**SLC2A1 (Solute carrier family 2 member 1), Chlorocebus sabaeus**

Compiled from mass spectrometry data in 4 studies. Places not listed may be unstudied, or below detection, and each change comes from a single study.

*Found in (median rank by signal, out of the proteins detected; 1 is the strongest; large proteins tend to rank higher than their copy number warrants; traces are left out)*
  COS-7 cells: rank 1100 of 7900 (1 study)
  Vero E6 cells: rank 2500 of 6100 (1 study)
  Vero E6 cells (Chlorocebus sabaeus with Severe acute respiratory syndrome coronavirus 2): rank 2200 of 4400 (3 studies, 1300 to 2900)